Title: Drosophila melanogaster EG:22E5.5, SD06560p

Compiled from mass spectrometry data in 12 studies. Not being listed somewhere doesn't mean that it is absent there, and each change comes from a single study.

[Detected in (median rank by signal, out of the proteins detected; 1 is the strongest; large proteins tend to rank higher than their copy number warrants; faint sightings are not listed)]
S2R+ cells  no. 310 of 4200 (1 study)
trachea  no. 200 of 700 (1 study)
head  no. 950 of 5800 (2 studies, 820 to 1100)
prepupa  no. 1200 of 6900 (1 study)
female reproductive tract  no. 680 of 1700 (1 study)
larva  no. 1300 of 5100 (2 studies, 1100 to 1600)
testis  no. 1500 of 5700 (1 study)
midgut  no. 970 of 2400 (1 study)

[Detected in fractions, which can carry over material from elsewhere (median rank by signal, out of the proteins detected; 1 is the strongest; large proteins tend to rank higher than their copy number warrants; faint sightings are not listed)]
L2-4 cells, cytoplasm  no. 520 of 3300 (1 study)
L2-4 cells, membranes  no. 680 of 3900 (1 study)
L2-4 cells, chromatin  no. 720 of 3400 (1 study)
L2-4 cells, soluble nuclear extract  no. 790 of 3800 (1 study)
S2 cells, lipid droplets  no. 1100 of 4100 (1 study)

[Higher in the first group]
fat body of third instar Drosophila melanogaster larvae; POLγ exonuclease-deficient mtDNA mutator vs tamas wild-type control: 1.6× (n=4)

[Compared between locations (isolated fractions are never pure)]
Drosophila melanogaster; jump muscle vs flight muscle: 2.2× lower (n=2)